**Twitchin (unc-22) in Caenorhabditis elegans [Q23551]**

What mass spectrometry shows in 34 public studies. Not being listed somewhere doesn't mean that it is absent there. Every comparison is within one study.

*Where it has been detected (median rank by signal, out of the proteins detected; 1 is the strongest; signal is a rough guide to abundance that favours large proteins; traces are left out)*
- dauer larva [rank 33 of 3100 (1 study)]
- young adult [rank 52 of 3000 (4 studies, 2 to 360)]
- whole animal [rank 140 of 4700 (4 studies, 69 to 210)]
- larva [rank 160 of 3300 (1 study)]
- whole worm [rank 260 of 1400 (1 study)]
- whole body [rank 550 of 4900 (10 studies, middle half 430 to 820)]
- whole organism [rank 520 of 3800 (7 studies, 55 to 990)]
- L4 larva [rank 520 of 3800 (2 studies, 230 to 820)]
- gravid adult [rank 640 of 3400 (1 study)]
- adult worm [rank 900 of 2100 (1 study)]

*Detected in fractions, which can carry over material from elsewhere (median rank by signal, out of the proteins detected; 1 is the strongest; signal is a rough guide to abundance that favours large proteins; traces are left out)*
- whole-animal lysate, soluble fraction [rank 66 of 4000 (1 study)]
- whole animal, insoluble fraction [rank 180 of 3900 (1 study)]
- larva, soluble fraction [rank 150 of 790 (1 study)]
- whole-animal lysate, insoluble fraction [rank 410 of 2700 (1 study)]
- whole animal, polysomes [rank 560 of 2900 (1 study)]
- L4 larva, mitochondria [rank 1700 of 5900 (1 study)]

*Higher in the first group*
- insoluble fraction of lysate from non-synchronized hsp-17 deletion Caenorhabditis elegans heated at 37 °C | added Hsp16.2 vs no added chaperone | 1.8-fold (n=4)
- whole wild-type Caenorhabditis elegans worms grown on E. coli | metformin (100 mM) vs untreated, in wild-type worms | 1.6-fold (n=3)

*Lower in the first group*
- whole daf-2(e1370) mutant Caenorhabditis elegans larvae | L3 larvae (exiting dauer) vs dauer larvae | 3-fold (n=3)
- insoluble fraction of lysate from non-synchronized hsp-17 deletion Caenorhabditis elegans heated at 37 °C | added Sip1 vs no added chaperone | 3.4-fold (n=4)

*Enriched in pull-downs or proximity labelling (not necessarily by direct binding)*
- immunoprecipitates from wild-type Caenorhabditis elegans at day 5 of adulthood | anti-Lys48-linked polyubiquitin IP vs anti-FLAG control IP | 4.9-fold (n=3)
- TurboID proximity-labelling pull-downs from adult Caenorhabditis elegans | TurboID::PRG-1 pull-down vs TurboID::PIE-1 3'UTR control | 6.2-fold (n=3)
- TurboID proximity-labelling pull-downs from adult Caenorhabditis elegans | TurboID::NPP-14 pull-down vs TurboID::PIE-1 3'UTR control | 5.2-fold (n=3)

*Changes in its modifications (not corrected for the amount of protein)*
- S6844 phosphorylation (Q23551): L1 larvae of Caenorhabditis elegans | daf-15 knockdown vs control | 1.7-fold higher (n=10)